# TG 16:0_14:0_20:4

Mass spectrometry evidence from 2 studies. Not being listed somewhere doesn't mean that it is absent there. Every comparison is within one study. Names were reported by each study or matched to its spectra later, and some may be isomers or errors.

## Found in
bone (Homo sapiens) — 1 study
bone marrow-derived macrophages (Mus musculus) — 1 study

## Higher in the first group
LPS plus IFNγ vs untreated, in bone marrow-derived macrophages from mice: 9.9-fold (n=4)